# Protein composition of hybrid tilapia gills infected with Myxobolus bejeranoi (rows 1–273 of 2190)

Myxobolus bejeranoi is a myxozoan, a microscopic parasitic cnidarian, that infects the gills of farmed hybrid tilapia. It proliferates inside host-derived cysts (granulomas). Whole gills from infected fish were analysed by label-free mass spectrometry against the Nile tilapia protein database, with iBAQ values used to estimate relative molar abundance.

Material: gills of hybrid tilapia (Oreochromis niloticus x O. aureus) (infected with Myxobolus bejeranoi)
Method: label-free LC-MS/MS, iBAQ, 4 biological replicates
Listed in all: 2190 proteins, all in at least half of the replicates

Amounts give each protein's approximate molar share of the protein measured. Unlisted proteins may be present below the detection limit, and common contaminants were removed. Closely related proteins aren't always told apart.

| rank | gene or accession | protein | share (ppm) | found in |
| --- | --- | --- | --- | --- |
| 1 | ENSONIP00000047825.1 | hemoglobin subunit alpha-B | 140000 | 4/4 |
| 2 | HBE1 | hemoglobin subunit b | 67000 | 4/4 |
| 3 | ENSONIP00000036217.1 |  | 57000 | 4/4 |
| 4 | P62796 | Histone H4 | 41000 | 4/4 |
| 5 | ENSONIP00000017518.2 |  | 38000 | 4/4 |
| 6 | ENSONIP00000048676.1 | hemoglobin subunit alpha-B | 36000 | 4/4 |
| 7 | apoa1b | apolipoprotein A-I | 26000 | 4/4 |
| 8 | actb2 | actin beta | 26000 | 4/4 |
| 9 | ENSONIP00000061498.1 |  | 19000 | 4/4 |
| 10 | si:ch211-103n10.5 |  | 13000 | 4/4 |
| 11 | apoa2 | apolipoprotein A-I | 11000 | 4/4 |
| 12 | pfn1 | profilin-1 | 9900 | 4/4 |
| 13 | ENSONIP00000080093.1 |  | 9900 | 4/4 |
| 14 | ENSONIP00000038914.1 |  | 9400 | 4/4 |
| 15 | LDHB | lactate dehydrogena | 8700 | 4/4 |
| 16 | YWHAB | 14-3-3 protein beta | 8000 | 4/4 |
| 17 | mylz3 | myosin light chai | 7700 | 4/4 |
| 18 | ENSONIP00000024404.2 | keratin, type II cytoskeletal 8 | 7000 | 4/4 |
| 19 | krt94 |  | 6400 | 4/4 |
| 20 | ENSONIP00000049432.1 | myosin heavy chain, fast skeletal mus | 6300 | 4/4 |
| 21 | zgc:153867 | myosin light | 6100 | 4/4 |
| 22 | ENSONIP00000028003.1 | tubulin, beta 2b | 5800 | 4/4 |
| 23 | Mb | Oreochromis niloticus | 5300 | 4/4 |
| 24 | cahz | carbonic anhydrase | 5200 | 4/4 |
| 25 | ENSONIP00000012587.2 | cofilin 1 (non-muscle), like | 4900 | 4/4 |
| 26 | gapdh | glyceraldehyde-3-p | 4700 | 4/4 |
| 27 | h1-0 | H1.0 linker histone | 4300 | 4/4 |
| 28 | ACTA1 | actin, alpha skele | 4200 | 4/4 |
| 29 | ENSONIP00000011679.2 |  | 4100 | 4/4 |
| 30 | prdx2 | peroxiredoxin-1 | 3900 | 4/4 |
| 31 | atp5fa1 | ATP synthase F1 | 3800 | 4/4 |
| 32 | cfl2 | cofilin-2 | 3800 | 4/4 |
| 33 | atp5f1b | ATP synthase F1 s | 3600 | 4/4 |
| 34 | tubb4bl |  | 3600 | 4/4 |
| 35 | ENSONIP00000046993.1 | cystatin-B | 3200 | 4/4 |
| 36 | ENSONIP00000003400.1 | 14-3-3 protein beta/alpha-A | 3200 | 4/4 |
| 37 | ckma | creatine kinase M-typ | 2900 | 4/4 |
| 38 | mdh2 | malate dehydrogenas | 2600 | 4/4 |
| 39 | rps25 | ribosomal protein | 2600 | 4/4 |
| 40 | ENSONIP00000070587.1 | tubulin alpha chain | 2600 | 4/4 |
| 41 | hpxa | hemopexin | 2500 | 4/4 |
| 42 | pfn2 | profilin 2 | 2500 | 4/4 |
| 43 | ef-1a | Oreochromis nilot | 2500 | 4/4 |
| 44 | rpl18 | Large ribosomal subunit protein eL18 | 2300 | 4/4 |
| 45 | rpl14 | ribosomal protein | 2100 | 4/4 |
| 46 | TPM1 | tropomyosin 1 | 2100 | 4/4 |
| 47 | ENSONIP00000009332.2 |  | 2100 | 4/4 |
| 48 | rpl22 | 60S ribosomal pro | 2000 | 4/4 |
| 49 | RAC2 | ras-related C3 botulin | 2000 | 4/4 |
| 50 | hspa8 | heat shock protein | 1900 | 4/4 |
| 51 | slc25a5 | ADP/ATP translo | 1900 | 4/4 |
| 52 | rps8a | ribosomal protein | 1900 | 4/4 |
| 53 | aldoaa | fructose-bisphosp | 1900 | 4/4 |
| 54 | arpc4 | actin-related prot | 1800 | 4/4 |
| 55 | aldocb | aldolase C, fruc | 1800 | 4/4 |
| 56 | agr2 | anterior gradient 2 | 1800 | 4/4 |
| 57 | ENSONIP00000008672.1 | 14-3-3 protein zeta/delta | 1800 | 4/4 |
| 58 | anxa1a | annexin A1 | 1800 | 4/4 |
| 59 | anxa10 | Oreochromis nilot | 1800 | 4/4 |
| 60 | s100a14 | S100 calcium bi | 1700 | 4/4 |
| 61 | COX2 | cytochrome c oxidase subunit | 1700 | 4/4 |
| 62 | si:ch211-153b23.5 |  | 1700 | 4/4 |
| 63 | ENSONIP00000042041.1 | FK506-binding protein 1 | 1700 | 4/4 |
| 64 | mdh1aa | malate dehydrogenase | 1600 | 4/4 |
| 65 | RPL7A | ribosomal protein L | 1600 | 4/4 |
| 66 | ENSONIP00000076985.1 | protein S100-A16 | 1600 | 4/4 |
| 67 | ENSONIP00000047698.1 | fetuin-B | 1600 | 4/4 |
| 68 | rps24 | ribosomal protein | 1600 | 4/4 |
| 69 | ENSONIP00000051834.1 | hemoglobin subunit alpha-B | 1500 | 4/4 |
| 70 | ENSONIP00000061193.1 | small ubiquitin-related modifier 2 | 1500 | 4/4 |
| 71 | tpm4a | tropomyosin 4 | 1500 | 4/4 |
| 72 | ACTB | actin, cytoplasmic | 1500 | 4/4 |
| 73 | rps21 | ribosomal protein S21 | 1400 | 4/4 |
| 74 | ENSONIP00000053283.1 |  | 1400 | 4/4 |
| 75 | pdia3 | protein disulfide i | 1400 | 4/4 |
| 76 | epcam | epithelial cell ad | 1400 | 4/4 |
| 77 | tagln | transgelin | 1400 | 4/4 |
| 78 | rplp2l | 60S acidic riboso | 1400 | 4/4 |
| 79 | tfa | serotransferrin-like | 1400 | 4/4 |
| 80 | myl1 | myosin light chain | 1400 | 4/4 |
| 81 | fgb | fibrinogen beta chain | 1400 | 4/4 |
| 82 | si:ch211-114n24.6 | tubul | 1400 | 4/4 |
| 83 | atp2a1 | sarcoplasmic/endop | 1400 | 4/4 |
| 84 | atp1b1b | sodium/potassium-t | 1400 | 4/4 |
| 85 | rpl12 | ribosomal protein L | 1400 | 4/4 |
| 86 | ENSONIP00000001504.1 | alpha-1-antitrypsin homolog | 1400 | 4/4 |
| 87 | gstr | glutathione S-tran | 1400 | 4/4 |
| 88 | gapdhs | glyceraldehyde-3 | 1400 | 4/4 |
| 89 | rpsa | 40S ribosomal protein | 1400 | 4/4 |
| 90 | lmna | lamin A/C | 1300 | 4/4 |
| 91 | s100a10b | protein S100-P | 1300 | 4/4 |
| 92 | nme2a | nucleoside diphosp | 1300 | 4/4 |
| 93 | hmgb2a | high mobility grou | 1300 | 4/4 |
| 94 | capza1a | F-actin-capping pro | 1300 | 4/4 |
| 95 | rab11al | ras-related prot | 1300 | 4/4 |
| 96 | rpl13 | ribosomal protein L | 1300 | 4/4 |
| 97 | ENSONIP00000076202.1 |  | 1300 | 4/4 |
| 98 | ENSONIP00000069059.1 | cytochrome c oxidase subunit 6C-1 | 1300 | 4/4 |
| 99 | ENSONIP00000015019.2 |  | 1200 | 4/4 |
| 100 | C_TRINITY_DN1501_c0_g1_i1_i1.p1 |  | 1200 | 4/4 |
| 101 | rpl23a | ribosomal protei | 1200 | 4/4 |
| 102 | ATP1A1 | sodium/potassium | 1200 | 4/4 |
| 103 | arpc3 | actin related prote | 1200 | 4/4 |
| 104 | rpl6 | ribosomal protein L | 1200 | 4/4 |
| 105 | actr2a | actin related prote | 1200 | 4/4 |
| 106 | rps26 | ribosomal protein S | 1200 | 4/4 |
| 107 | fgg | fibrinogen gamma cha | 1200 | 4/4 |
| 108 | ENSONIP00000053649.1 | elongation factor 2 | 1200 | 4/4 |
| 109 | hsp90ab1 | heat shock pro | 1200 | 4/4 |
| 110 | glrx | glutaredoxin | 1200 | 4/4 |
| 111 | p4hb | prolyl 4-hydroxylase | 1200 | 4/4 |
| 112 | rpl11 | ribosomal protein | 1200 | 4/4 |
| 113 | ENSONIP00000072248.1 | cytochrome c | 1100 | 4/4 |
| 114 | ppib | peptidylprolyl isom | 1100 | 4/4 |
| 115 | ENSONIP00000071803.1 | eukaryotic translation initiation facto | 1100 | 4/4 |
| 116 | coro1a | coronin, actin bin | 1100 | 4/4 |
| 117 | snrpe | small nuclear ribo | 1100 | 4/4 |
| 118 | ENSONIP00000032214.1 | complement C3 | 1100 | 4/4 |
| 119 | myl9a | myosin regulatory | 1100 | 4/4 |
| 120 | anxa11b | annexin A4 | 1100 | 4/4 |
| 121 | lum | lumican | 1100 | 4/4 |
| 122 | eno3 | enolase 3, (beta, mu | 1100 | 4/4 |
| 123 | ENSONIP00000037719.1 | ribosomal protein L23 | 1100 | 4/4 |
| 124 | ENSONIP00000043069.1 |  | 1100 | 4/4 |
| 125 | rpl31 | ribosomal protein | 1000 | 4/4 |
| 126 | MYH9 | myosin heavy chain 9 | 1000 | 4/4 |
| 127 | rpl28 | ribosomal protein L | 1000 | 4/4 |
| 128 | cox5aa | cytochrome c oxid | 1000 | 4/4 |
| 129 | ENSONIP00000004969.1 | putative TBT binding protein | 1000 | 4/4 |
| 130 | ENSONIP00000014590.1 | tropomyosin beta chain | 1000 | 4/4 |
| 131 | ENSONIP00000079945.1 | ribosomal protein S29 | 1000 | 4/4 |
| 132 | rps3a | ribosomal protein | 1000 | 4/4 |
| 133 | rps13 | ribosomal protein | 990 | 4/4 |
| 134 | eno1a | enolase 1 | 980 | 4/4 |
| 135 | ENSONIP00000070617.1 | ribosomal protein S3 | 970 | 4/4 |
| 136 | lcp1 | lymphocyte cytosol | 970 | 4/4 |
| 137 | msna | moesin | 950 | 4/4 |
| 138 | s100a10a | S100 calcium b | 950 | 4/4 |
| 139 | rps6 | ribosomal protein S6 | 930 | 4/4 |
| 140 | rps9 | ribosomal protein | 930 | 4/4 |
| 141 | rpl7 | ribosomal protein L | 930 | 4/4 |
| 142 | ENSONIP00000052024.1 |  | 930 | 4/4 |
| 143 | lrrc71 | leucine rich repe | 930 | 4/4 |
| 144 | actn1 | alpha-actinin-1 | 920 | 4/4 |
| 145 | rps16 | ribosomal protein | 920 | 4/4 |
| 146 | rps7 | ribosomal protein S | 920 | 4/4 |
| 147 | rap1aa | ras-related prote | 910 | 4/4 |
| 148 | ENSONIP00000008605.2 | ras-related protein Rab-1A | 910 | 4/4 |
| 149 | rpl24 | ribosomal protein | 910 | 4/4 |
| 150 | actr3 | ARP3 actin related | 910 | 4/4 |
| 151 | fabp3 | fatty acid binding | 910 | 4/4 |
| 152 | cs | citrate synthase | 900 | 4/4 |
| 153 | ube2d1b | ubiquitin-conjuga | 890 | 4/4 |
| 154 | snrpd3l | small nuclear rib | 880 | 4/4 |
| 155 | cpne1 | copine I | 870 | 4/4 |
| 156 | rpl9 | ribosomal protein L9 | 860 | 4/4 |
| 157 | atp5l | ATP synthase subuni | 860 | 4/4 |
| 158 | lgals9l3 | galectin-9 | 850 | 4/4 |
| 159 | ran | RAN, member RAS onco | 840 | 4/4 |
| 160 | ENSONIP00000054252.1 | myosin regulatory light chain 2, smo | 840 | 4/4 |
| 161 | cldc1 | perlucin-like pro | 840 | 4/4 |
| 162 | cap1 | cyclase associated | 830 | 4/4 |
| 163 | sod1 | superoxide dismuta | 830 | 4/4 |
| 164 | hspe1 | heat shock 10 prot | 820 | 4/4 |
| 165 | pkma | pyruvate kinase PKM | 810 | 4/4 |
| 166 | got2b | dynein regulatory c | 810 | 4/4 |
| 167 | scinlb | scinderin like b | 800 | 4/4 |
| 168 | ENSONIP00000039078.1 |  | 790 | 4/4 |
| 169 | rplp0 | ribosomal protein | 790 | 4/4 |
| 170 | ppiab | peptidyl-prolyl c | 780 | 4/4 |
| 171 | ENSONIP00000013190.1 | calponin-2 | 770 | 4/4 |
| 172 | prdx6 | peroxiredoxin-6 | 760 | 4/4 |
| 173 | rps19 | 40S ribosomal pro | 760 | 4/4 |
| 174 | ak1 | adenylate kinase 1 | 760 | 4/4 |
| 175 | idh2 | isocitrate dehydroge | 750 | 4/4 |
| 176 | capzb | capping actin prote | 740 | 4/4 |
| 177 | ENSONIP00000073091.1 | mannose-binding protein C | 730 | 4/4 |
| 178 | blvrb | biliverdin reduct | 730 | 4/4 |
| 179 | capgb | capping actin prot | 720 | 4/4 |
| 180 | coro1ca | coronin, actin b | 720 | 4/4 |
| 181 | ENSONIP00000044081.1 | rho-related GTP-binding protein Rho | 710 | 4/4 |
| 182 | ENSONIP00000015992.2 | high mobility group box 1a | 710 | 4/4 |
| 183 | S100P | protein S100-P | 710 | 3/4 |
| 184 | WDR1 | WD repeat domain 1 | 710 | 4/4 |
| 185 | lmnb2 | lamin B2 | 700 | 4/4 |
| 186 | rpl30 | ribosomal protein | 690 | 4/4 |
| 187 | scinla | scinderin like a | 690 | 4/4 |
| 188 | rps2 | ribosomal protein S2 | 690 | 4/4 |
| 189 | anxa4 | annexin A4 | 680 | 4/4 |
| 190 | rps12 | ribosomal protein S | 680 | 4/4 |
| 191 | ENSONIP00000057098.1 | beta-2-microglobulin | 660 | 4/4 |
| 192 | ENSONIP00000014465.1 | tubulin beta chain | 660 | 4/4 |
| 193 | myh7 | myosin-7 | 650 | 4/4 |
| 194 | rps4x | ribosomal protein | 650 | 4/4 |
| 195 | rps5 | ribosomal protein | 650 | 4/4 |
| 196 | tpt1 | tumor protein, tra | 640 | 4/4 |
| 197 | vdac2 | voltage dependent | 640 | 4/4 |
| 198 | rpl13a | ribosomal protein | 640 | 4/4 |
| 199 | apoeb | apolipoprotein Eb | 630 | 4/4 |
| 200 | rpl15 | ribosomal protein | 630 | 4/4 |
| 201 | pgk1 | phosphoglycerate ki | 630 | 4/4 |
| 202 | gpd1c | glycerol-3-phosph | 620 | 4/4 |
| 203 | tnni1d | troponin I, slow | 620 | 4/4 |
| 204 | gdi2 | rab GDP dissociati | 610 | 4/4 |
| 205 | ahcy | adenosylhomocysteina | 600 | 4/4 |
| 206 | psme2 | proteasome activator | 600 | 4/4 |
| 207 | plgrkt | plasminogen recept | 590 | 4/4 |
| 208 | DDX39A | ATP-dependent RNA he | 590 | 4/4 |
| 209 | rpl27 | ribosomal protein | 590 | 4/4 |
| 210 | neurod1 | neuronal differ | 590 | 4/4 |
| 211 | ENSONIP00000023752.1 | ribosomal protein S15a | 580 | 4/4 |
| 212 | ENSONIP00000053318.1 | GLI pathogenesis-related 2 | 580 | 4/4 |
| 213 | rps14 | ribosomal protein | 580 | 4/4 |
| 214 | hspa5 | endoplasmic reticu | 580 | 4/4 |
| 215 | ENSONIP00000079532.1 | 14-3-3 protein epsilon | 570 | 4/4 |
| 216 | rps23 | ribosomal protein | 570 | 4/4 |
| 217 | CDK18 | cyclin dependent ki | 570 | 4/4 |
| 218 | cox4i1 | cytochrome c oxid | 570 | 4/4 |
| 219 | bhmt | betaine--homocystein | 560 | 4/4 |
| 220 | ENSONIP00000037820.1 |  | 560 | 4/4 |
| 221 | atp5pf | ATP synthase peri | 560 | 4/4 |
| 222 | uqcr10 | cytochrome b-c1 c | 560 | 4/4 |
| 223 | rpl21 | ribosomal protein L | 560 | 4/4 |
| 224 | gsta | Oreochromis niloti | 550 | 4/4 |
| 225 | ENSONIP00000011607.2 |  | 550 | 4/4 |
| 226 | ENSONIP00000079474.1 | ras-related protein rab7 | 550 | 4/4 |
| 227 | atp5pd | ATP synthase perip | 540 | 4/4 |
| 228 | ENSONIP00000072519.1 |  | 540 | 4/4 |
| 229 | glud1b | glutamate dehydro | 540 | 4/4 |
| 230 | pgam2 | phosphoglycerate m | 530 | 4/4 |
| 231 | ENSONIP00000021186.2 | peptidyl-prolyl cis-trans isomerase | 530 | 4/4 |
| 232 | desma | desmin a | 530 | 4/4 |
| 233 | ENSONIP00000068278.1 |  | 530 | 4/4 |
| 234 | h2az2a | histone H2A.V | 530 | 4/4 |
| 235 | fabp4a | fatty acid-bindi | 530 | 4/4 |
| 236 | pdhb | pyruvate dehydrogen | 530 | 4/4 |
| 237 | cndp2 | carnosine dipeptid | 520 | 4/4 |
| 238 | lasp1 | LIM and SH3 protein | 520 | 4/4 |
| 239 | rps11 | ribosomal protein | 520 | 4/4 |
| 240 | cfl1 | cofilin 1 | 520 | 4/4 |
| 241 | ENSONIP00000039117.1 | sodium/potassium-transporting ATPas | 520 | 4/4 |
| 242 | mtpn | myotrophin | 510 | 4/4 |
| 243 | myh9a | myosin-9 | 510 | 4/4 |
| 244 | rps28 | ribosomal protein | 500 | 4/4 |
| 245 | C_TRINITY_DN1372_c0_g1_i1_i1.p1 |  | 500 | 4/4 |
| 246 | clic1 | chloride intracell | 490 | 4/4 |
| 247 | ca2 | carbonic anhydrase I | 490 | 4/4 |
| 248 | zgc:153704 | lipocalin | 490 | 4/4 |
| 249 | FLNA | filamin A, alpha ( | 490 | 4/4 |
| 250 | eef1b2 | eukaryotic trans | 480 | 4/4 |
| 251 | ENSONIP00000066193.1 | thioredoxin | 480 | 4/4 |
| 252 | arpc2 | actin related pro | 480 | 4/4 |
| 253 | tnni2a.1 | troponin I type 2a | 480 | 4/4 |
| 254 | ARHGDIA | rho GDP-dissociat | 480 | 4/4 |
| 255 | anxa13 | annexin A13 | 480 | 4/4 |
| 256 | fubp1 | far upstream eleme | 480 | 4/4 |
| 257 | atp5mf | ATP synthase memb | 470 | 4/4 |
| 258 | snu13a | SNU13 homolog, sma | 470 | 4/4 |
| 259 | HINT1 | histidine triad nu | 470 | 4/4 |
| 260 | cbx3a | chromobox protein | 470 | 4/4 |
| 261 | slc25a3b | solute carrier | 460 | 4/4 |
| 262 | tln1 | talin 1 | 460 | 4/4 |
| 263 | psme1 | proteasome activat | 460 | 4/4 |
| 264 | rpl4 | ribosomal protein L4 | 460 | 4/4 |
| 265 | rpl18a | ribosomal protei | 460 | 4/4 |
| 266 | tpd52l2b | tpd52 like 2b | 450 | 4/4 |
| 267 | setb | protein SET | 450 | 4/4 |
| 268 | prdx5 | peroxiredoxin 5 | 450 | 4/4 |
| 269 | atp5mea | ATP synthase memb | 450 | 4/4 |
| 270 | ywhaqb | 14-3-3 protein b | 450 | 4/4 |
| 271 | sncga | synuclein gamma | 450 | 3/4 |
| 272 | c9 | complement C9 | 450 | 4/4 |
| 273 | atp5po | ATP synthase peri | 440 | 4/4 |

Blood proteins still dominate the top of the list: hemoglobin chains and apolipoproteins. Histones, actin, keratin 8 and gill muscle proteins follow. Cystatin-B, a cysteine protease inhibitor, ranks among the top 40 proteins, which fits the endopeptidase-inhibitor response to the parasite's proteases.